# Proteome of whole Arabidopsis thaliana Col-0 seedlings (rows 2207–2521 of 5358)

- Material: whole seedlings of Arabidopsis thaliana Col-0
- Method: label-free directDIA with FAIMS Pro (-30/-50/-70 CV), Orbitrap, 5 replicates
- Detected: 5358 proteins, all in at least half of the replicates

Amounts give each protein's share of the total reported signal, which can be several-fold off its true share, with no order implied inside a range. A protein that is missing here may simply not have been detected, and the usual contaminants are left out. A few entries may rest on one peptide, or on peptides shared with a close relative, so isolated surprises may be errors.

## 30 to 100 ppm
- 4CLL7 (4-coumarate--CoA ligase-like 7)
- AATP1 (ADP,ATP carrier protein 1, chloroplastic)
- ABC1K1 (Protein ACTIVITY OF BC1 COMPLEX KINASE 1, chloroplastic)
- ABC1K3 (Protein ACTIVITY OF BC1 COMPLEX KINASE 3, chloroplastic)
- ABCB19 (ABC transporter B family member 19)
- ABCB29 (ABC transporter B family member 29, chloroplastic)
- ABCG11 (ABC transporter G family member 11)
- ABCI8 (Iron-sulfur cluster assembly SufBD family protein ABCI8, chloroplastic)
- ACBP4 (Acyl-CoA-binding domain-containing protein 4)
- ACS (Acetyl-coenzyme A synthetase, chloroplastic/glyoxysomal)
- ADF2 (Actin-depolymerizing factor 2)
- ADS3 (Palmitoyl-monogalactosyldiacylglycerol delta-7 desaturase, chloroplastic)
- AGM1 (Arabinogalactan O-methyltransferase 1)
- AGO4 (Protein argonaute 4)
- AK1 (Aspartokinase 1, chloroplastic)
- ALDH6B2 (Methylmalonate-semialdehyde dehydrogenase [acylating], mitochondrial)
- ALY3 (THO complex subunit 4C)
- AOC3 (Allene oxide cyclase 3, chloroplastic)
- ARASP (Membrane metalloprotease ARASP, chloroplastic)
- ARF3 (ADP-ribosylation factor 3)
- ASA1 (Anthranilate synthase alpha subunit 1, chloroplastic)
- AT1G01170 (ozone-responsive stress-like protein (DUF1138))
- AT1G02816 (pectinesterase (Protein of unknown function%2C DUF538))
- AT1G04850 (ubiquitin-associated (UBA)/TS-N domain-containing protein)
- At1g07440 (Tropinone reductase homolog At1g07440)
- At1g09150 (pseudouridine synthase and archaeosine transglycosylase (PUA) domain-containing protein)
- At1g10310 (NADPH-dependent pterin aldehyde reductase)
- At1g10510 (RNI-like superfamily protein)
- At1g12800 (Nucleic acid-binding%2C OB-fold-like protein)
- At1g15730 (Cobalamin biosynthesis CobW-like protein)
- At1g16210 (coiled-coil protein)
- At1g20540 (Transducin/WD40 repeat-like superfamily protein)
- AT1G21630 (Calcium-binding EF hand family protein)
- At1g22430 (Alcohol dehydrogenase-like 1)
- At1g26550 (FKBP-like peptidyl-prolyl cis-trans isomerase family protein)
- At1g26850 (Probable methyltransferase PMT2)
- AT1G29850 (double-stranded DNA-binding family protein)
- At1g30730 (Berberine bridge enzyme-like 11)
- AT1G33490 (E3 ubiquitin-protein ligase)
- At1g47710 (Serpin-ZX)
- AT1G50380 (Prolyl oligopeptidase family protein)
- At1g54290/At4g27130 (Protein translation factor SUI1 homolog 2)
- At1g63660 (GMP synthase (glutamine-hydrolyzing)%2C putative / glutamine amidotransferase)
- At1g65020 (plasma protein)
- At1g66130 (NAD(P)-binding Rossmann-fold superfamily protein)
- At1g68680 (SH3/FCH domain protein)
- AT1G70200.1 (RNA-binding (RRM/RBD/RNP motifs) family protein)
- AT1G70570 (anthranilate phosphoribosyltransferase)
- At1g71480 (Nuclear transport factor 2 (NTF2) family protein)
- At1g74640 (alpha/beta-Hydrolases superfamily protein)
- At1g75040 (Pathogenesis-related protein 5)
- At1g77710 (Ubiquitin-fold modifier 1)
- At1g77840 (Probable eukaryotic translation initiation factor 5-2)
- AT1G78150 (N-lysine methyltransferase)
- At1g79990 (Coatomer subunit beta'-1)
- At1g80480 (plastid transcriptionally active 17)
- AT1G80500 (SNARE-like superfamily protein)
- At2g05830 (Methylthioribose-1-phosphate isomerase)
- AT2G16460 (coiled-coil 90B-like protein (DUF1640))
- At2g17695 (UPF0548 protein At2g17695)
- At2g19870 (tRNA/rRNA methyltransferase (SpoU) family protein)
- AT2G24280 (alpha/beta-Hydrolases superfamily protein)
- AT2G25910 (3'-5' exonuclease domain-containing protein / K homology domain-containing protein / KH domain-containing protein)
- At2g26230 (Uricase)
- At2g26730 (Probable inactive receptor kinase At2g26730)
- At2g29340 (Tropinone reductase homolog At2g29340)
- At2g33590 (NAD(P)-binding Rossmann-fold superfamily protein)
- At2g40730 (kinase family with ARM repeat domain-containing protein)
- At2g40800 (import inner membrane translocase subunit)
- At2g43620 (Endochitinase At2g43620)
- At2g44870 (replicase polyprotein 1ab protein)
- At2g45300 (3-phosphoshikimate 1-carboxyvinyltransferase, chloroplastic)
- AT3G01130 (ATP synthase E chain)
- At3g05180 (GDSL esterase/lipase At3g05180)
- At3g05280 (Integral membrane Yip1 family protein)
- At3g06310/At5g18800 (NADH dehydrogenase [ubiquinone] 1 alpha subcomplex subunit 8-A)
- At3g07010 (Probable pectate lyase 8)
- AT3G07300 (NagB/RpiA/CoA transferase-like superfamily protein)
- AT3G08600.1 (transmembrane protein%2C putative (DUF1191))
- At3g09050 (8-amino-7-oxononanoate synthase)
- At3g09580 (FAD/NAD(P)-binding oxidoreductase family protein)
- At3g12050 (Aha1 domain-containing protein)
- AT3G12670.1 (CTP synthase family protein)
- AT3G12915.1 (Ribosomal protein S5/Elongation factor G/III/V family protein)
- AT3G15690.2 (Single hybrid motif superfamily protein)
- AT3G18035.1 (winged-helix DNA-binding transcription factor family protein)
- At3g25545 (trigger factor)
- At3g26460 (Polyketide cyclase/dehydrase and lipid transport superfamily protein)
- At3g45770 (Enoyl-[acyl-carrier-protein] reductase, mitochondrial)
- At3g51000 (alpha/beta-Hydrolases superfamily protein)
- At3g51250 (Senescence/dehydration-associated protein At3g51250)
- At3g53180 (nodulin/glutamine synthase-like protein)
- AT3G54200.1 (Late embryogenesis abundant (LEA) hydroxyproline-rich glycoprotein family)
- AT3G55140 (Pectin lyase-like superfamily protein)
- At3g55430 (O-Glycosyl hydrolases family 17 protein)
- At3g57050 (Cystathionine beta-lyase, chloroplastic)
- AT3G61540.1 (alpha/beta-Hydrolases superfamily protein)
- At4g03250 (Homeodomain-like superfamily protein)
- At4g09750 (NAD(P)-binding Rossmann-fold superfamily protein)
- AT4G12510 (Bifunctional inhibitor/lipid-transfer protein/seed storage 2S albumin superfamily protein)
- AT4G17470 (alpha/beta-Hydrolases superfamily protein)
- AT4G17720.1 (RNA-binding (RRM/RBD/RNP motifs) family protein)
- At4g24330 (At4g24330)
- At4g27720.1 (Major facilitator superfamily protein)
- At4g29680 (Alkaline-phosphatase-like family protein)
- At4g34730 (Probable ribosome-binding factor A, chloroplastic)
- At4g38890 (tRNA-dihydrouridine(47) synthase [NAD(P)(+)]-like)
- At5g02050 (Mitochondrial glycoprotein family protein)
- AT5G02740 (Ribosomal protein S24e family protein)
- At5g03460 (transmembrane protein)
- AT5G04885 (Glycosyl hydrolase family protein)
- AT5G05480.1 (Peptide-N4-(N-acetyl-beta-glucosaminyl)asparagine amidase A protein)
- At5g08180 (H/ACA ribonucleoprotein complex subunit 2-like protein)
- At5g11770 (NADH dehydrogenase [ubiquinone] iron-sulfur protein 7, mitochondrial)
- AT5G15610 (Proteasome component (PCI) domain protein)
- At5g16010 (3-oxo-5-alpha-steroid 4-dehydrogenase family protein)
- At5g19370 (Rhodanese-like/PpiC domain-containing protein 12, chloroplastic)
- AT5G20060 (alpha/beta-Hydrolases superfamily protein)
- At5g22580 (Stress-response A/B barrel domain-containing protein At5g22580)
- AT5G27390 (tagatose-6-phosphate ketose/aldose isomerase%2C putative (Mog1/PsbP/DUF1795-like photosystem II reaction center PsbP family protein))
- At5g27450 (Mevalonate kinase)
- AT5G35680 (Nucleic acid-binding%2C OB-fold-like protein)
- AT5G43460.1 (HR-like lesion-inducing protein-like protein)
- At5g44380 (Berberine bridge enzyme-like 24)
- At5g46580 (Pentatricopeptide repeat-containing protein At5g46580, chloroplastic)
- At5g48900 (Probable pectate lyase 20)
- At5g48960 (HAD-superfamily hydrolase%2C subfamily IG%2C 5'-nucleotidase)
- At5g49980 (Transport inhibitor response 1-like protein)
- AT5G52882 (P-loop containing nucleoside triphosphate hydrolases superfamily protein)
- At5g56260 (Putative 4-hydroxy-4-methyl-2-oxoglutarate aldolase 3)
- AT5G60160.1 (Zn-dependent exopeptidases superfamily protein)
- At5g64380 (Inositol monophosphatase family protein)
- At5g64400 (CHCH domain protein)
- At5g64816 (Uncharacterized protein At5g64816)
- At5g65250 (transmembrane protein)
- AT5G65400.1 (alpha/beta-Hydrolases superfamily protein)
- ATS3B (Embryo-specific protein ATS3B)
- AVT6A (Amino acid transporter AVT6A)
- AXS1 (UDP-D-apiose/UDP-D-xylose synthase 1)
- BCCP2 (Biotin carboxyl carrier protein of acetyl-CoA carboxylase 2, chloroplastic)
- BGAL1 (Beta-galactosidase 1)
- BGAL10 (Beta-galactosidase 10)
- BIG (Auxin transport protein BIG)
- BON2 (Protein BONZAI 2)
- CBR2 (NADH-cytochrome b5 reductase-like protein)
- CBSX2 (CBS domain-containing protein CBSX2, chloroplastic)
- CFIS2 (Pre-mRNA cleavage factor Im 25 kDa subunit 2)
- CHI3 (Probable chalcone--flavanone isomerase 3)
- ChiC (Class V chitinase)
- CID4 (Polyadenylate-binding protein-interacting protein 4)
- CIP1 (COP1-interactive protein 1)
- CLPF (Clp protease adapter protein ClpF, chloroplastic)
- CPP1 (Protein CHAPERONE-LIKE PROTEIN OF POR1, chloroplastic)
- CRT3 (Calreticulin-3)
- CS26 (S-sulfo-L-cysteine synthase (O-acetyl-L-serine-dependent), chloroplastic)
- CSA1 (Disease resistance-like protein CSA1)
- CSN1 (COP9 signalosome complex subunit 1)
- CSP4 (Cold shock domain-containing protein 4)
- CWINV1 (Beta-fructofuranosidase, insoluble isoenzyme CWINV1)
- CYB (Transmembrane emp24 domain-containing protein p24delta4)
- CYC1-2 (Cytochrome c1 2, heme protein, mitochondrial)
- CYOP (Probable cytosolic oligopeptidase A)
- CYP18-1 (Peptidyl-prolyl cis-trans isomerase CYP18-1)
- CYP26-2 (Peptidyl-prolyl cis-trans isomerase CYP26-2, chloroplastic)
- CYP81F4 (Cytochrome P450 81F4)
- CYP84A1 (Cytochrome P450 84A1)
- CYP97A3 (Protein LUTEIN DEFICIENT 5, chloroplastic)
- CYP97C1 (Carotene epsilon-monooxygenase, chloroplastic)
- CYTB5-C (Cytochrome B5 isoform C)
- DDB1A (DNA damage-binding protein 1a)
- DDI1 (Protein DNA-DAMAGE INDUCIBLE 1)
- DEGP8 (Protease Do-like 8, chloroplastic)
- DEK3 (DEK domain-containing chromatin-associated protein 3)
- DHNAT1 (1,4-dihydroxy-2-naphthoyl-CoA thioesterase 1)
- DIR6 (Dirigent protein 6)
- DIR7 (Dirigent protein 7)
- DJ1B (Protein DJ-1 homolog B)
- DRG3 (Developmentally-regulated G-protein 3)
- DRP2A (Dynamin-2A)
- EBM (Mannosylglycoprotein endo-beta-mannosidase)
- ECR (Very-long-chain enoyl-CoA reductase)
- EIF(ISO)4E (Eukaryotic translation initiation factor isoform 4E)
- EMB1796 (Pentatricopeptide repeat-containing protein At3g49240, mitochondrial)
- EXL2 (Protein EXORDIUM-like 2)
- EXPB3 (Expansin-B3)
- FAD-OXR (Berberine bridge enzyme-like 22)
- FBA4 (Fructose-bisphosphate aldolase 4, cytosolic)
- FDH (3-ketoacyl-CoA synthase 10)
- FLA1 (Fasciclin-like arabinogalactan protein 1)
- FPP7 (Filament-like plant protein 7)
- FTSH12 (ATP-dependent zinc metalloprotease FTSH 12, chloroplastic)
- FUC95A (Alpha-L-fucosidase 2)
- FZL (Probable transmembrane GTPase FZO-like, chloroplastic)
- G6PD5 (Glucose-6-phosphate 1-dehydrogenase 5, cytoplasmic)
- GAMMACAL1 (Gamma carbonic anhydrase-like 1, mitochondrial)
- GLTP1 (Glycolipid transfer protein 1)
- GYRBM (DNA gyrase subunit B, mitochondrial)
- HDT1 (Histone deacetylase HDT1)
- HMGB1 (High mobility group B protein 1)
- HMGB4 (High mobility group B protein 4)
- HMGCL (Hydroxymethylglutaryl-CoA lyase, mitochondrial)
- HMGS (Hydroxymethylglutaryl-CoA synthase)
- HOP1 (Hsp70-Hsp90 organizing protein 1)
- IDH2 (Isocitrate dehydrogenase [NAD] regulatory subunit 2, mitochondrial)
- ILA (Protein ILITYHIA)
- IMDH2 (3-isopropylmalate dehydrogenase 2, chloroplastic)
- IMPA4 (Importin subunit alpha-4)
- ISPE (4-diphosphocytidyl-2-C-methyl-D-erythritol kinase, chloroplastic)
- IVD (Isovaleryl-CoA dehydrogenase, mitochondrial)
- KDSA1 (2-dehydro-3-deoxyphosphooctonate aldolase 1)
- KDSB (3-deoxy-manno-octulosonate cytidylyltransferase, mitochondrial)
- KEA3 (K(+) efflux antiporter 3, chloroplastic)
- KIN14A (Kinesin-like protein KIN-14A)
- LACS8 (Long chain acyl-CoA synthetase 8)
- LAP3 (Leucine aminopeptidase 3, chloroplastic)
- LOX1 (Linoleate 9S-lipoxygenase 1)
- LPA2 (Protein LPA2)
- LQY1 (Protein disulfide-isomerase LQY1, chloroplastic)
- MAP1D (Methionine aminopeptidase 1D, chloroplastic/mitochondrial)
- MBP1 (Myrosinase-binding protein 1)
- MES3 (Methylesterase 3)
- MFL1 (Protein MITOFERRINLIKE 1, chloroplastic)
- MP3 (Probable steroid-binding protein 3)
- MRF3 (MA3 DOMAIN-CONTAINING TRANSLATION REGULATORY FACTOR 3)
- MSBP1 (Membrane steroid-binding protein 1)
- MSR2 (Protein MANNAN SYNTHESIS-RELATED 2)
- MTN1 (5'-methylthioadenosine nucleosidase)
- MUR1 (GDP-mannose 4,6 dehydratase 2)
- ndhF (NAD(P)H-quinone oxidoreductase subunit 5, chloroplastic)
- ndhU (NAD(P)H-quinone oxidoreductase subunit U, chloroplastic)
- NOP5-1 (Probable nucleolar protein 5-1)
- NPF6.4 (Protein NRT1/ PTR FAMILY 6.4)
- NRP2 (NAP1-related protein 2)
- NRPB5A (DNA-directed RNA polymerases II and IV subunit 5A)
- NSP5 (Thiohydroximate-O-sulfate sulfur/sulfate-lyase (nitrile-forming) NSP5)
- OASC (Cysteine synthase, mitochondrial)
- OEP64 (Outer envelope protein 64, chloroplastic)
- OTU2 (OVARIAN TUMOR DOMAIN-containing deubiquitinating enzyme 2)
- PAE2 (Proteasome subunit alpha type-5-B)
- PAS2 (Very-long-chain (3R)-3-hydroxyacyl-CoA dehydratase PASTICCINO 2)
- PCMP-E64 (Putative pentatricopeptide repeat-containing protein At1g56570)
- PDC2 (Pyruvate decarboxylase 2)
- PDH-E1 BETA (Pyruvate dehydrogenase E1 component subunit beta-2, chloroplastic)
- PDIL1-3 (Protein disulfide isomerase-like 1-3)
- PDIL5-2 (Protein disulfide-isomerase 5-2)
- PDS5C (Sister chromatid cohesion protein PDS5 homolog C)
- PER23 (Peroxidase 23)
- PER30 (Peroxidase 30)
- PEX11E (Peroxisomal membrane protein 11E)
- PFD2 (Prefoldin subunit 2)
- PGL4 (Probable 6-phosphogluconolactonase 4)
- PGRL1B (PGR5-like protein 1B, chloroplastic)
- PHT4;4 (Ascorbate transporter, chloroplastic)
- PIRL9 (Plant intracellular Ras-group-related LRR protein 9)
- PLP1 (Patatin-like protein 1)
- PMD2 (Peroxisomal and mitochondrial division factor 2)
- PNSB3 (Photosynthetic NDH subunit of subcomplex B 3, chloroplastic)
- PP2A4 (Serine/threonine-protein phosphatase PP2A-4 catalytic subunit)
- PP2AB1 (Serine/threonine protein phosphatase 2A 55 kDa regulatory subunit B alpha isoform)
- PP2AB2 (Serine/threonine protein phosphatase 2A 55 kDa regulatory subunit B beta isoform)
- PPA5 (Soluble inorganic pyrophosphatase 5)
- PRA1B2 (PRA1 family protein B2)
- PRA1F3 (PRA1 family protein F3)
- PTAC6 (PLASTID TRANSCRIPTIONALLY ACTIVE protein 6, chloroplastic)
- PUR7 (Phosphoribosylaminoimidazole-succinocarboxamide synthase, chloroplastic)
- PXG4 (Probable peroxygenase 4)
- PYD3 (Beta-ureidopropionase)
- QQT2 (GPN-loop GTPase QQT2)
- RBCX2 (Chaperonin-like RbcX protein 2, chloroplastic)
- RD29A (Low-temperature-induced 78 kDa protein)
- RE (Protein RETICULATA, chloroplastic)
- RFS5 (Probable galactinol--sucrose galactosyltransferase 5)
- RGTB1 (Geranylgeranyl transferase type-2 subunit beta 1)
- RH38 (DEAD-box ATP-dependent RNA helicase 38)
- RIBA2 (Monofunctional riboflavin biosynthesis protein RIBA 2, chloroplastic)
- RICE1 (Protein RISC-INTERACTING CLEARING 3'-5' EXORIBONUCLEASE 1)
- RPN3B (26S proteasome non-ATPase regulatory subunit 3 homolog B)
- RPN8A (26S proteasome non-ATPase regulatory subunit 7 homolog A)
- rpoC2 (DNA-directed RNA polymerase subunit beta'')
- RPS14C (Small ribosomal subunit protein uS11x)
- RS41 (Serine/arginine-rich splicing factor RS41)
- S-ACP-DES1 (Stearoyl-[acyl-carrier-protein] 9-desaturase 1, chloroplastic)
- SCL30 (Serine/arginine-rich SC35-like splicing factor SCL30)
- SEH1 (Protein SEH1)
- SKD1 (Protein SUPPRESSOR OF K(+) TRANSPORT GROWTH DEFECT 1)
- SMT1 (Cycloartenol-C-24-methyltransferase)
- SOT12 (Cytosolic sulfotransferase 12)
- SPMS (Spermine synthase)
- SPP (Signal peptide peptidase)
- SR1IP1 (BTB/POZ domain-containing protein SR1IP1)
- SR45 (Serine/arginine-rich splicing factor SR45)
- SRC2 (Protein SRC2 homolog)
- SRK2D (Serine/threonine-protein kinase SRK2D)
- SRP14 (Signal recognition particle 14 kDa protein)
- STN7 (Serine/threonine-protein kinase STN7, chloroplastic)
- STR15 (Rhodanese-like domain-containing protein 15, chloroplastic)
- TET3 (Tetraspanin-3)
- TET8 (Tetraspanin-8)
- TIF4A-3 (Eukaryotic initiation factor 4A-3)
- TL20.3 (Thylakoid lumenal protein TL20.3, chloroplastic)
- TOL1 (TOM1-like protein 1)
- TOM2AH2 (Tetraspanin-18)
- TPS5 (Alpha,alpha-trehalose-phosphate synthase [UDP-forming] 5)
- TRN1 (Transportin-1)
- TSB1 (Tryptophan synthase beta chain 1, chloroplastic)
- UBA2C (UBP1-associated protein 2C)
- UBC5/UBC4 (Ubiquitin-conjugating enzyme E2 5)
- UBL5 (Ubiquitin-like protein 5)
- UPF2 (Regulator of nonsense transcripts UPF2)
- UREG (Urease accessory protein G)
- VHA-B1 (V-type proton ATPase subunit B1)
- VIP1 (Inositol hexakisphosphate and diphosphoinositol-pentakisphosphate kinase VIP1)
- VTE1 (Tocopherol cyclase, chloroplastic)
- Y3IP1 (Ycf3-interacting protein 1, chloroplastic)
- ZHD1 (Zinc-finger homeodomain protein 1)